## leuD2, 3-isopropylmalate dehydratase small subunit in Nitrososphaera viennensis

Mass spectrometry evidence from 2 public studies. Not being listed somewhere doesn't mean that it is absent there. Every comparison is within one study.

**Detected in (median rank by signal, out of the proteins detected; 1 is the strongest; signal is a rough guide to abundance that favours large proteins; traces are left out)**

* cultured cells — #190 of 1100 (2 studies, 180 to 200)

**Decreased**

* 0.1 mM vs 2 mM inorganic carbon, with catalase — Nitrososphaera viennensis strain EN76 cultures — 2× (n=9)
* 0 mM vs 0.25 mM inorganic carbon, with pyruvate — Nitrososphaera viennensis strain EN76 cultures — 2.4× (n=5)